Title: Caenorhabditis elegans H34C03.2b (Ubiquitin carboxyl-terminal hydrolase)

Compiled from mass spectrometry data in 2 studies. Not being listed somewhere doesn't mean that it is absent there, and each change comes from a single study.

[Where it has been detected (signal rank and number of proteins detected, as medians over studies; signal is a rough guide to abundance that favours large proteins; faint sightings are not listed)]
L4 larva | #940 of 6000 (1 study)
whole body | #1800 of 5800 (2 studies, 1200 to 2400)

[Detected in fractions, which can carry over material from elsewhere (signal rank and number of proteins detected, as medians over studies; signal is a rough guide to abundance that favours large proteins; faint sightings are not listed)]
L4 larva, mitochondria | #1100 of 5900 (1 study)